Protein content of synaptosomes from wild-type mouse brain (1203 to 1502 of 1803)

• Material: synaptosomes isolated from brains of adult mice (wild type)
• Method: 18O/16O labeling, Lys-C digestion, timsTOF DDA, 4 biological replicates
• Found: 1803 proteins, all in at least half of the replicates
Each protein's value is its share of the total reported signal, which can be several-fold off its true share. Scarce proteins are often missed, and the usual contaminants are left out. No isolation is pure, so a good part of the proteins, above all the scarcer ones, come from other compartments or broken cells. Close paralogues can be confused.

Symbol	Accession	Name	Abundance (ppm)	Found in	Usual location
Kcnip4	Q6PHZ8	Kv channel-interacting protein 4	32	4/4	cell membrane and cytoplasm
Spire1	Q52KF3	Protein spire homolog 1	32	4/4	cytoplasm and cytoskeleton
Map2k4	P47809	Dual specificity mitogen-activated protein kinase kinase 4	32	4/4	cytoplasm and nucleus
Tmx3	Q8BXZ1	Protein disulfide-isomerase TMX3	32	4/4	endoplasmic reticulum
Cacybp	Q9CXW3	Calcyclin-binding protein	32	4/4	nucleus and cytoplasm
Rpl8	P62918	Large ribosomal subunit protein uL2	32	4/4	cytoplasm
Btbd8	D3YUB6	BTB/POZ domain-containing protein 8	32	4/4	cell projection and axon
Lmbrd2	Q8C561	G-protein coupled receptor-associated protein LMBRD2	32	4/4	cell membrane
Slc9a7	Q8BLV3	Sodium/hydrogen exchanger 7	32	3/4	Golgi and recycling endosome membrane
Gsn	P13020	Gelsolin	32	4/4	cytoplasm and cytoskeleton
Rida	P52760	2-iminobutanoate/2-iminopropanoate deaminase	32	4/4	cytoplasm and nucleus
Arhgap21	Q6DFV3	Rho GTPase-activating protein 21	32	4/4	Golgi and cell junction
Ppm1h	Q3UYC0	Protein phosphatase 1H	32	4/4	nucleus and cytoplasm
Dnpep	Q9Z2W0	Aspartyl aminopeptidase	32	4/4	cytoplasm
Cnrip1	Q5M8N0	CB1 cannabinoid receptor-interacting protein 1	32	4/4	
Csnk1g3/Csnk1g2/Csnk1g1	Q8C4X2	Casein kinase I isoform gamma-3	32	4/4	cytoplasm
Hcn2/Hcn4	O88703	Potassium/sodium hyperpolarization-activated cyclic nucleotide-gated channel 2	31	4/4	cell membrane
Pde1a	Q61481	Dual specificity calcium/calmodulin-dependent 3',5'-cyclic nucleotide phosphodiesterase 1A	31	4/4	cell projection and cilium
Erlin2	Q8BFZ9	Erlin-2	31	3/4	endoplasmic reticulum
Ocrl	Q6NVF0	Inositol polyphosphate 5-phosphatase OCRL	31	4/4	cytoplasmic vesicle and phagosome membrane
Ahcy	P50247	Adenosylhomocysteinase	31	4/4	cytoplasm and melanosome
Camsap3	Q80VC9	Calmodulin-regulated spectrin-associated protein 3	31	4/4	cytoplasm and cytoskeleton
Fabp7	P51880	Fatty acid-binding protein, brain	31	4/4	cytoplasm
Stmn3	O70166	Stathmin-3	31	4/4	Golgi and cell projection
Ndufs6	P52503	NADH dehydrogenase [ubiquinone] iron-sulfur protein 6, mitochondrial	31	4/4	mitochondrion
Cnr1	P47746	Cannabinoid receptor 1	31	4/4	cell membrane and mitochondrion
Wars1	P32921	Tryptophan--tRNA ligase, cytoplasmic	31	4/4	cytoplasm
Srgap2	Q91Z67	SLIT-ROBO Rho GTPase-activating protein 2	31	4/4	cell membrane and cell projection
Ptprd	Q64487	Receptor-type tyrosine-protein phosphatase delta	31	4/4	membrane
Psmd12	Q9D8W5	26S proteasome non-ATPase regulatory subunit 12	31	4/4	
Tjp1	P39447	Tight junction protein 1	30	4/4	cell membrane and cell junction
Itm2b	O89051	Integral membrane protein 2B	30	4/4	Golgi and cell membrane
Snx5	Q9D8U8	Sorting nexin-5	30	4/4	endosome and early endosome
Rdx	P26043	Radixin	30	4/4	cell membrane and cytoplasm
Ppp2cb	P62715	Serine/threonine-protein phosphatase 2A catalytic subunit beta isoform	30	3/4	cytoplasm and nucleus
Vcl	Q64727	Vinculin	30	4/4	cell membrane and cell junction
Avl9	Q80U56	Late secretory pathway protein AVL9 homolog	30	4/4	recycling endosome and membrane
Rogdi	Q3TDK6	Protein rogdi homolog	30	3/4	nucleus and presynapse
Mtpn	P62774	Myotrophin	30	4/4	cytoplasm and nucleus
Wbp2	P97765	WW domain-binding protein 2	30	4/4	cytoplasm and nucleus
Ermn	Q5EBJ4	Ermin	30	4/4	cytoplasm and cytoskeleton
Ptpn9	O35239	Tyrosine-protein phosphatase non-receptor type 9	30	4/4	cytoplasm
Hsd17b10	O08756	3-hydroxyacyl-CoA dehydrogenase type-2	30	4/4	mitochondrion
Tst	P52196	Thiosulfate sulfurtransferase	30	4/4	mitochondrion
Gnai3	Q9DC51	Guanine nucleotide-binding protein G(i) subunit alpha-3	29	4/4	cytoplasm and cell membrane
Tceal3	Q8R0A5	Transcription elongation factor A protein-like 3	29	4/4	nucleus
Ranbp1	P34022	Ran-specific GTPase-activating protein	29	4/4	
Them4	Q3UUI3	Acyl-coenzyme A thioesterase THEM4	29	4/4	cell membrane and cell projection
Dag1	Q62165	Dystroglycan 1	29	4/4	secreted and extracellular space
Cttnbp2	B9EJA2	Cortactin-binding protein 2	29	4/4	cytoplasm and cell cortex
Set	Q9EQU5	Protein SET	29	4/4	cytoplasm and cytosol
Nln	Q91YP2	Neurolysin, mitochondrial	29	4/4	mitochondrion and cytoplasm
Twf2	Q9Z0P5	Twinfilin-2	29	4/4	cytoplasm and cytoskeleton
Scarb2	O35114	Lysosome membrane protein 2	29	4/4	lysosome
Erp29	P57759	Endoplasmic reticulum resident protein 29	29	4/4	endoplasmic reticulum and melanosome
Strn	O55106	Striatin	29	4/4	cytoplasm and membrane
Abcb7	Q61102	Iron-sulfur clusters transporter ABCB7, mitochondrial	29	4/4	mitochondrion
Atic	Q9CWJ9	Bifunctional purine biosynthesis protein ATIC	29	4/4	cytoplasm and cytosol
Scyl2	Q8CFE4	SCY1-like protein 2	29	4/4	cytoplasmic vesicle and clathrin-coated vesicle
Atp2c1	Q80XR2	Calcium-transporting ATPase type 2C member 1	29	4/4	Golgi
Hap1	O35668	Huntingtin-associated protein 1	29	4/4	cytoplasm and presynapse
Pip4k2c	Q91XU3	Phosphatidylinositol 5-phosphate 4-kinase type-2 gamma	28	4/4	endoplasmic reticulum and cytoplasm
Extl2	Q9ES89	Exostosin-like 2	28	4/4	endoplasmic reticulum
Ppm1e	Q80TL0	Protein phosphatase 1E	28	4/4	nucleus and cytoplasm
Mtmr1	Q9Z2C4	Phosphatidylinositol-3-phosphate phosphatase MTMR1	28	4/4	cell membrane and cytoplasm
Prickle2	Q80Y24	Prickle-like protein 2	28	4/4	nucleus
Prmt1	Q9JIF0	Protein arginine N-methyltransferase 1	28	4/4	nucleus and nucleoplasm
Mccc1	Q99MR8	Methylcrotonoyl-CoA carboxylase subunit alpha, mitochondrial	28	4/4	mitochondrion
Cndp2	Q9D1A2	Cytosolic non-specific dipeptidase	28	4/4	cytoplasm
Actr10	Q9QZB7	Actin-related protein 10	28	4/4	cytoplasm and cytoskeleton
Pin1	Q9QUR7	Peptidyl-prolyl cis-trans isomerase NIMA-interacting 1	28	4/4	nucleus and cytoplasm
Cops5	O35864	COP9 signalosome complex subunit 5	28	4/4	cytoplasm and cytosol
Tpd52	Q62393	Tumor protein D52	28	4/4	
Tm9sf3	Q9ET30	Transmembrane 9 superfamily member 3	28	4/4	membrane
Agfg1	Q8K2K6	Arf-GAP domain and FG repeat-containing protein 1	28	4/4	nucleus and cytoplasmic vesicle
Pld3	O35405	5'-3' exonuclease PLD3	28	4/4	endoplasmic reticulum and lysosome
Thop1	Q8C1A5	Thimet oligopeptidase	28	4/4	cytoplasm
Lypla2	Q9WTL7	Acyl-protein thioesterase 2	28	4/4	cytoplasm
Dctn4	Q8CBY8	Dynactin subunit 4	27	4/4	cytoplasm and cytoskeleton
Clic4	Q9QYB1	Chloride intracellular channel protein 4	27	4/4	cytoplasm and cytoskeleton
Impact	O55091	Protein IMPACT	27	4/4	cytoplasm
Grid2	Q61625	Glutamate receptor ionotropic, delta-2	27	4/4	postsynaptic cell membrane
Tpm4	Q6IRU2	Tropomyosin alpha-4 chain	27	4/4	cytoplasm and cytoskeleton
Ggt7	Q99JP7	Glutathione hydrolase 7	27	4/4	membrane
Cntn2	Q61330	Contactin-2	27	4/4	cell membrane
Apoe	P08226	Apolipoprotein E	27	4/4	secreted and extracellular space
Cyria	Q8BHZ0	CYFIP-related Rac1 interactor A	27	4/4	membrane
Mmut	P16332	Methylmalonyl-CoA mutase, mitochondrial	27	4/4	mitochondrion and cytoplasm
Pdk3	Q922H2	[Pyruvate dehydrogenase (acetyl-transferring)] kinase isozyme 3, mitochondrial	27	4/4	mitochondrion
Vti1b	O88384	Vesicle transport through interaction with t-SNAREs homolog 1B	27	4/4	early endosome membrane and late endosome membrane
Eea1	Q8BL66	Early endosome antigen 1	27	4/4	cytoplasm and early endosome membrane
Sh3gl1	Q62419	Endophilin-A2	26	4/4	cytoplasm and early endosome membrane
Adgrl1	Q80TR1	Adhesion G protein-coupled receptor L1	26	4/4	cell membrane and cell projection
Slc4a1	P04919	Band 3 anion transport protein	26	4/4	cell membrane and basolateral cell membrane
Appl1	Q8K3H0	DCC-interacting protein 13-alpha	26	4/4	early endosome membrane and nucleus
Wdfy1	E9Q4P1	WD repeat and FYVE domain-containing protein 1	26	4/4	early endosome
Clmn	Q8C5W0	Calmin	26	4/4	membrane and cytoplasm
Ociad1	Q9CRD0	OCIA domain-containing protein 1	26	4/4	endosome
Tm9sf4	Q8BH24	Transmembrane 9 superfamily member 4	26	4/4	membrane and Golgi
Rab33b	O35963	Ras-related protein Rab-33B	26	4/4	Golgi and preautophagosomal structure membrane
Strap	Q9Z1Z2	Serine-threonine kinase receptor-associated protein	26	4/4	cytoplasm and nucleus
Cbarp	Q66L44	Voltage-dependent calcium channel beta subunit-associated regulatory protein	25	4/4	cytoplasmic vesicle and secretory vesicle
Brsk2	Q69Z98	Serine/threonine-protein kinase BRSK2	25	3/4	cytoplasm and cytoskeleton
Pcyox1	Q9CQF9	Prenylcysteine oxidase 1	25	4/4	lysosome
Farsb	Q9WUA2	Phenylalanine--tRNA ligase beta subunit	25	4/4	cytoplasm
Aifm3	Q3TY86	Apoptosis-inducing factor 3	24	4/4	mitochondrion
Capn2	O08529	Calpain-2 catalytic subunit	24	4/4	cytoplasm and cell membrane
Elmod1	Q3V1U8	ELMO domain-containing protein 1	24	4/4	
Fam3c	Q91VU0	Protein FAM3C	24	4/4	secreted and cytoplasmic vesicle
Oga	Q9EQQ9	Protein O-GlcNAcase	24	4/4	cytoplasm and nucleus
Adk	P55264	Adenosine kinase	24	4/4	nucleus and cytoplasm
Mapk3	Q63844	Mitogen-activated protein kinase 3	24	4/4	cytoplasm and nucleus
Acadvl	P50544	Very long-chain specific acyl-CoA dehydrogenase, mitochondrial	24	3/4	mitochondrion
Atpaf1	Q811I0	ATP synthase mitochondrial F1 complex assembly factor 1	24	4/4	mitochondrion
Psmc4	P54775	26S proteasome regulatory subunit 6B	24	4/4	cytoplasm and nucleus
Psmd7	P26516	26S proteasome non-ATPase regulatory subunit 7	24	4/4	
Cyfip1	Q7TMB8	Cytoplasmic FMR1-interacting protein 1	24	4/4	cytoplasm and perinuclear region
Decr1	Q9CQ62	2,4-dienoyl-CoA reductase [(3E)-enoyl-CoA-producing], mitochondrial	24	4/4	mitochondrion
Eef1d	P57776	Elongation factor 1-delta	24	3/4	nucleus
Clcn3/Clcn5	P51791	H(+)/Cl(-) exchange transporter 3	24	4/4	cytoplasmic vesicle and secretory vesicle membrane
Cryab	P23927	Alpha-crystallin B chain	23	4/4	cytoplasm and cytosol
Fam136a	Q9CR98	Protein FAM136A	23	4/4	
Prmt8	Q6PAK3	Protein arginine N-methyltransferase 8	23	4/4	cell membrane
Itm2c	Q91VK4	Integral membrane protein 2C	23	4/4	lysosome and cell membrane
Cryz	P47199	Quinone oxidoreductase	23	4/4	cytoplasm
Map2k2	Q63932	Dual specificity mitogen-activated protein kinase kinase 2	23	3/4	cytoplasm and membrane
Hars1	Q61035	Histidine--tRNA ligase, cytoplasmic	23	4/4	cytoplasm
Epn2	Q8CHU3	Epsin-2	23	3/4	cytoplasm
Ccdc127	Q3TC33	Coiled-coil domain-containing protein 127	23	4/4	
Dnajb6	O54946	DnaJ homolog subfamily B member 6	23	4/4	cytoplasm and perinuclear region
Galnt16	Q9JJ61	Polypeptide N-acetylgalactosaminyltransferase 16	23	4/4	Golgi
Fnbp1	Q80TY0	Formin-binding protein 1	23	4/4	cytoplasm and cytoskeleton
Vps16	Q920Q4	Vacuolar protein sorting-associated protein 16 homolog	23	4/4	late endosome membrane and lysosome
Isoc2a	P85094	Isochorismatase domain-containing protein 2A	23	4/4	cytoplasm and nucleus
Eprs1	Q8CGC7	Bifunctional glutamate/proline--tRNA ligase	23	4/4	cytoplasm and cytosol
Slc25a51	Q5HZI9	Mitochondrial nicotinamide adenine dinucleotide transporter SLC25A51	23	4/4	mitochondrion
Spr	Q64105	Sepiapterin reductase	22	4/4	cytoplasm
Ube2i	P63280	SUMO-conjugating enzyme UBC9	22	4/4	nucleus and cytoplasm
Slk	O54988	STE20-like serine/threonine-protein kinase	22	4/4	cytoplasm
Hsdl2	Q2TPA8	Hydroxysteroid dehydrogenase-like protein 2	22	4/4	peroxisome and mitochondrion
Pycr2	Q922Q4	Pyrroline-5-carboxylate reductase 2	22	4/4	cytoplasm and mitochondrion
Cpe	Q00493	Carboxypeptidase E	22	3/4	cytoplasmic vesicle and secretory vesicle
Pgam5	Q8BX10	Serine/threonine-protein phosphatase PGAM5, mitochondrial	22	4/4	mitochondrion
Purb	O35295	Transcriptional regulator protein Pur-beta	22	4/4	nucleus
Tpp2	Q64514	Tripeptidyl-peptidase 2	22	4/4	cytoplasm and nucleus
Pdap1	Q3UHX2	28 kDa heat- and acid-stable phosphoprotein	22	4/4	
Omp	Q64288	Olfactory marker protein	22	4/4	cytoplasm
Rpl14	Q9CR57	Large ribosomal subunit protein eL14	22	4/4	cytoplasm
Rab8b	P61028	Ras-related protein Rab-8B	22	4/4	cell membrane and cytoplasmic vesicle
Asic1	Q6NXK8	Acid-sensing ion channel 1	22	4/4	cell membrane and postsynaptic cell membrane
Serpinb6	Q60854	Serpin B6	22	4/4	cytoplasm
Pik3r4	Q8VD65	Phosphoinositide 3-kinase regulatory subunit 4	22	4/4	late endosome and cytoplasmic vesicle
Vta1	Q9CR26	Vacuolar protein sorting-associated protein VTA1 homolog	22	4/4	cytoplasm and endosome membrane
Clstn1	Q9EPL2	Calsyntenin-1	22	4/4	postsynaptic cell membrane and endoplasmic reticulum
Cyp46a1	Q9WVK8	Cholesterol 24-hydroxylase	22	4/4	endoplasmic reticulum and microsome membrane
Acsl3	Q9CZW4	Fatty acid CoA ligase Acsl3	22	4/4	mitochondrion and peroxisome
Neo1	P97798	Neogenin	22	4/4	cell membrane
Inpp1	P49442	Inositol polyphosphate 1-phosphatase	22	4/4	
Reep2	Q8VCD6	Receptor expression-enhancing protein 2	22	4/4	membrane
Specc1	Q5SXY1	Cytospin-B	22	4/4	nucleus and membrane
Cdh11	P55288	Cadherin-11	21	4/4	cell membrane
Bpnt2	Q80V26	Golgi-resident adenosine 3',5'-bisphosphate 3'-phosphatase	21	4/4	Golgi
Rgs6	Q9Z2H2	Regulator of G-protein signaling 6	21	4/4	cytoplasm and cytosol
Dock9	Q8BIK4	Dedicator of cytokinesis protein 9	21	4/4	endomembrane system
Wdfy3	Q6VNB8	WD repeat and FYVE domain-containing protein 3	21	4/4	nucleus and cytoplasm
Dnah3	Q8BW94	Dynein axonemal heavy chain 3	21	4/4	cytoplasm and cytoskeleton
Pdk2	Q9JK42	[Pyruvate dehydrogenase (acetyl-transferring)] kinase isozyme 2, mitochondrial	21	4/4	mitochondrion
Sult4a1	P63046	Sulfotransferase 4A1	21	4/4	cytoplasm
Sypl1	O09117	Synaptophysin-like protein 1	21	4/4	cytoplasmic vesicle membrane and melanosome
Wdr37	Q8CBE3	WD repeat-containing protein 37	21	4/4	cytoplasm and nucleus
Adsl	P54822	Adenylosuccinate lyase	21	4/4	
Clip1	Q922J3	CAP-Gly domain-containing linker protein 1	21	4/4	cytoplasm and cytoskeleton
Adss1	P28650	Adenylosuccinate synthetase isozyme 1	21	4/4	cytoplasm and membrane
Psmc5	P62196	26S proteasome regulatory subunit 8	21	3/4	cytoplasm and nucleus
Gltp	Q9JL62	Glycolipid transfer protein	21	4/4	cytoplasm
Tomm22	Q9CPQ3	Mitochondrial import receptor subunit TOM22 homolog	21	3/4	mitochondrion
Rab9b	Q8BHH2	Ras-related protein Rab-9B	21	4/4	cell membrane and cytoplasmic vesicle
Hsd17b4	P51660	Peroxisomal multifunctional enzyme type 2	21	4/4	peroxisome
Psmb3	Q9R1P1	Proteasome subunit beta type-3	20	4/4	cytoplasm and nucleus
Tsr2	Q8C8T8	Pre-rRNA-processing protein TSR2 homolog	20	4/4	
Exoc7	O35250	Exocyst complex component 7	20	3/4	cytoplasm and cytosol
Cul2	Q9D4H8	Cullin-2	20	4/4	nucleus
Rab11fip5	Q8R361	Rab11 family-interacting protein 5	20	4/4	cytoplasm and recycling endosome membrane
Exoc1	Q8R3S6	Exocyst complex component 1	20	4/4	midbody and midbody ring
Strn4	P58404	Striatin-4	20	4/4	cytoplasm and membrane
Sh3kbp1	Q8R550	SH3 domain-containing kinase-binding protein 1	20	4/4	cytoplasm and cytoskeleton
Snx4	Q91YJ2	Sorting nexin-4	20	4/4	early endosome and early endosome membrane
Rras2	P62071	Ras-related protein R-Ras2	20	4/4	cell membrane and Golgi
Vps11	Q91W86	Vacuolar protein sorting-associated protein 11 homolog	20	4/4	late endosome membrane and lysosome
C1ql3	Q9ESN4	Complement C1q-like protein 3	19	4/4	secreted
Calu	O35887	Calumenin	19	4/4	endoplasmic reticulum and Golgi
Stk39	Q9Z1W9	STE20/SPS1-related proline-alanine-rich protein kinase	19	4/4	cytoplasm and nucleus
Stxbp6	Q8R3T5	Syntaxin-binding protein 6	19	3/4	cytoplasm and membrane
Fkbp8	O35465	Peptidyl-prolyl cis-trans isomerase FKBP8	19	4/4	mitochondrion
Rap1gap2	Q5SVL6	Rap1 GTPase-activating protein 2	19	3/4	cytoplasm
Sec14l2	Q99J08	SEC14-like protein 2	19	4/4	cytoplasm and nucleus
Nap1l4	Q78ZA7	Nucleosome assembly protein 1-like 4	19	4/4	nucleus and cytoplasm
Dync1li2	Q6PDL0	Cytoplasmic dynein 1 light intermediate chain 2	19	4/4	cytoplasm and cytoskeleton
Rab4b	Q91ZR1	Ras-related protein Rab-4B	19	4/4	cell membrane and early endosome membrane
Rps20	P60867	Small ribosomal subunit protein uS10	19	4/4	cytoplasm
Psmc1	P62192	26S proteasome regulatory subunit 4	19	4/4	cytoplasm and nucleus
Uso1	Q9Z1Z0	General vesicular transport factor p115	19	4/4	cytoplasm and cytosol
Trpv2	Q9WTR1	Transient receptor potential cation channel subfamily V member 2	19	3/4	cell membrane and cytoplasm
Nsfl1c	Q9CZ44	NSFL1 cofactor p47	19	4/4	nucleus and Golgi
Ptprj	Q64455	Receptor-type tyrosine-protein phosphatase eta	19	4/4	cell membrane and cell projection
Cacnb1	Q8R3Z5	Voltage-dependent L-type calcium channel subunit beta-1	19	4/4	cell membrane and sarcolemma
Wnk2	Q3UH66	Serine/threonine-protein kinase WNK2	19	4/4	cytoplasm and cell membrane
Ralgapa1	Q6GYP7	Ral GTPase-activating protein subunit alpha-1	19	4/4	cytoplasm and nucleus
Slc39a6	Q8C145	Zinc transporter ZIP6	19	4/4	cell membrane and cell projection
Sgta	Q8BJU0	Small glutamine-rich tetratricopeptide repeat-containing protein alpha	19	4/4	cytoplasm and nucleus
Nutf2	P61971	Nuclear transport factor 2	19	4/4	cytoplasm and cytosol
Syt5	Q9R0N5	Synaptotagmin-5	19	4/4	cytoplasmic vesicle and secretory vesicle
Ndel1	Q9ERR1	Nuclear distribution protein nudE-like 1	19	4/4	cytoplasm and cytoskeleton
Tdrkh	Q80VL1	Tudor and KH domain-containing protein	19	4/4	cytoplasm and mitochondrion
Cat	P24270	Catalase	18	4/4	peroxisome
Dmtn	Q9WV69	Dematin	18	4/4	cytoplasm and cytosol
Sec31a	Q3UPL0	Protein transport protein Sec31A	18	4/4	cytoplasm and cytoplasmic vesicle
Itpka	Q8R071	Inositol-trisphosphate 3-kinase A	18	3/4	cytoplasm and cytoskeleton
Hexb	P20060	Beta-hexosaminidase subunit beta	18	4/4	lysosome and cytoplasmic vesicle
Dtd1	Q9DD18	D-aminoacyl-tRNA deacylase 1	18	3/4	nucleus and cytoplasm
Mccc2	Q3ULD5	Methylcrotonoyl-CoA carboxylase beta chain, mitochondrial	18	4/4	mitochondrion
Nedd4l	Q8CFI0	E3 ubiquitin-protein ligase NEDD4-like	18	3/4	cytoplasm and Golgi
Ppm1a	P49443	Protein phosphatase 1A	18	4/4	nucleus and cytoplasm
Mark1	Q8VHJ5	Serine/threonine-protein kinase MARK1	18	4/4	cell membrane and cytoplasm
Hsd17b12	O70503	Very-long-chain 3-oxoacyl-CoA reductase	18	4/4	endoplasmic reticulum
Capns1	O88456	Calpain small subunit 1	18	4/4	cytoplasm and cell membrane
Ppp6c	Q9CQR6	Serine/threonine-protein phosphatase 6 catalytic subunit	18	4/4	mitochondrion and cytoplasm
Bag5	Q8CI32	BAG family molecular chaperone regulator 5	18	4/4	
Trap1	Q9CQN1	Heat shock protein 75 kDa, mitochondrial	18	3/4	mitochondrion
Txnrd1	Q9JMH6	Thioredoxin reductase 1, cytoplasmic	18	4/4	cytoplasm
Cdip1	Q9DB75	Cell death-inducing p53-target protein 1	18	3/4	late endosome membrane and lysosome
Ahsa1	Q8BK64	Activator of 90 kDa heat shock protein ATPase homolog 1	17	3/4	cytoplasm and cytosol
Ewsr1	Q61545	RNA-binding protein EWS	17	4/4	nucleus and cytoplasm
Dynlrb1	P62627	Dynein light chain roadblock-type 1	17	3/4	cytoplasm and cytoskeleton
Dnaja3	Q99M87	DnaJ homolog subfamily A member 3, mitochondrial	17	4/4	mitochondrion and cytoplasm
Ipo7	Q9EPL8	Importin-7	17	4/4	cytoplasm and nucleus
Wasl	Q91YD9	Actin nucleation-promoting factor WASL	17	4/4	cytoplasm and cytoskeleton
Ube2o	Q6ZPJ3	(E3-independent) E2 ubiquitin-conjugating enzyme UBE2O	17	4/4	cytoplasm and nucleus
Tbc1d24	Q3UUG6	TBC1 domain family member 24	17	4/4	cell membrane and cytoplasm
Sumo2/Sumo3	P61957	Small ubiquitin-related modifier 2	17	4/4	nucleus and pml body
Cr1l	Q64735	Complement component receptor 1-like protein	17	3/4	membrane
Tmem35a	Q9D328	Novel acetylcholine receptor chaperone	17	4/4	peroxisome and cytoplasmic vesicle
Ahi1	Q8K3E5	Jouberin	17	4/4	cytoplasm and cytoskeleton
Pdia6	Q922R8	Protein disulfide-isomerase A6	17	4/4	endoplasmic reticulum and cell membrane
Pitpnm1	O35954	Membrane-associated phosphatidylinositol transfer protein 1	17	4/4	cytoplasm and Golgi
Sik3	Q6P4S6	Serine/threonine-protein kinase SIK3	17	3/4	cytoplasm
Kpna1/Kpna6	Q60960	Importin subunit alpha-5	17	4/4	cytoplasm and nucleus
Vps26a	P40336	Vacuolar protein sorting-associated protein 26A	17	3/4	cytoplasm and endosome membrane
Plxnd1	Q3UH93	Plexin-D1	17	4/4	cell membrane and cell projection
Surf4	Q64310	Surfeit locus protein 4	17	4/4	endoplasmic reticulum and Golgi
Kcna4	Q61423	Potassium voltage-gated channel subfamily A member 4	17	4/4	cell membrane and cell projection
Ctnna1	P26231	Catenin alpha-1	17	4/4	cytoplasm and cytoskeleton
Dnaja4	Q9JMC3	DnaJ homolog subfamily A member 4	17	4/4	membrane
Vps53	Q8CCB4	Vacuolar protein sorting-associated protein 53 homolog	17	4/4	Golgi and endosome membrane
Abhd10	Q6PE15	Palmitoyl-protein thioesterase ABHD10, mitochondrial	16	4/4	mitochondrion
Nptx2	O70340	Neuronal pentraxin-2	16	4/4	secreted
Sort1	Q6PHU5	Sortilin	16	4/4	Golgi and endosome membrane
Gnl1	P36916	Guanine nucleotide-binding protein-like 1	16	4/4	
Rundc3a	O08576	RUN domain-containing protein 3A	16	3/4	
Thsd7a	Q69ZU6	Thrombospondin type-1 domain-containing protein 7A	16	4/4	cell membrane and cell projection
Kcnj3	P63250	G protein-activated inward rectifier potassium channel 1	16	4/4	membrane
Lactb	Q9EP89	Serine beta-lactamase-like protein LACTB, mitochondrial	16	4/4	mitochondrion
C8b	Q8BH35	Complement component C8 beta chain	16	3/4	secreted and target cell membrane
Ensa/Arpp19	P60840	Alpha-endosulfine	16	4/4	cytoplasm
Grm2	Q14BI2	Metabotropic glutamate receptor 2	16	3/4	cell membrane and synapse
Slc44a1	Q6X893	Choline transporter-like protein 1	16	4/4	cell membrane and mitochondrion
Csnk2a2	O54833	Casein kinase II subunit alpha'	15	4/4	nucleus and cytoplasm
Blvra	Q9CY64	Biliverdin reductase A	15	4/4	cytoplasm and cytosol
Tomm40l	Q9CZR3	Mitochondrial import receptor subunit TOM40B	15	4/4	mitochondrion
Msn	P26041	Moesin	15	4/4	cell membrane and cytoplasm
Iscu	Q9D7P6	Iron-sulfur cluster assembly enzyme ISCU	15	4/4	mitochondrion
Mtx1	P47802	Metaxin-1	15	4/4	mitochondrion
Hnrnpd	Q60668	Heterogeneous nuclear ribonucleoprotein D0	15	4/4	nucleus and cytoplasm
Sec62	Q8BU14	Translocation protein SEC62	15	4/4	endoplasmic reticulum
Snx6	Q6P8X1	Sorting nexin-6	15	4/4	early endosome membrane and cytoplasmic vesicle
Timm13	P62075	Mitochondrial import inner membrane translocase subunit Tim13	15	4/4	mitochondrion
Tanc2	A2A690	Protein TANC2	15	4/4	cell projection and dendritic spine
Ttn	A2ASS6	Titin	15	4/4	cytoplasm and nucleus
Erp44	Q9D1Q6	Endoplasmic reticulum resident protein 44	15	4/4	endoplasmic reticulum
Rps7	P62082	Small ribosomal subunit protein eS7	15	3/4	cytoplasm and cytoskeleton
Cisd3	B1AR13	CDGSH iron-sulfur domain-containing protein 3, mitochondrial	15	4/4	mitochondrion
Vcan	Q62059	Versican core protein	15	4/4	secreted and extracellular space
A2ml1	Q3UU35	Alpha-2-macroglobulin-like protein 1	15	4/4	secreted
Coro2a	Q8C0P5	Coronin-2A	15	4/4	
Cpd	O89001	Carboxypeptidase D	15	4/4	cell membrane
Tmem14c	Q9CQN6	Transmembrane protein 14C	14	4/4	mitochondrion
Syn3	Q8JZP2	Synapsin-3	14	3/4	cytoplasmic vesicle and secretory vesicle
Vps29	Q9QZ88	Vacuolar protein sorting-associated protein 29	14	4/4	cytoplasm and membrane
Agpat4	Q8K4X7	1-acyl-sn-glycerol-3-phosphate acyltransferase delta	14	3/4	endoplasmic reticulum
Ptma	P26350	Prothymosin alpha	14	4/4	nucleus
Strip1/Strip2	Q8C079	Striatin-interacting protein 1	14	4/4	cytoplasm
Plpbp	Q9Z2Y8	Pyridoxal phosphate homeostasis protein	14	4/4	
Ephb2	P54763	Ephrin type-B receptor 2	14	3/4	cell membrane and cell projection
Sgtb	Q8VD33	Small glutamine-rich tetratricopeptide repeat-containing protein beta	14	3/4	
Efnb2	P52800	Ephrin-B2	14	4/4	cell membrane and cell junction
Slc4a3	P16283	Anion exchange protein 3	14	4/4	cell membrane
Vps26b	Q8C0E2	Vacuolar protein sorting-associated protein 26B	14	4/4	cytoplasm and membrane
Eri3	Q8C460	ERI1 exoribonuclease 3	14	4/4	
Smap2	Q7TN29	Stromal membrane-associated protein 2	14	4/4	cytoplasm
Dhrs1	Q99L04	Dehydrogenase/reductase SDR family member 1	14	4/4	endoplasmic reticulum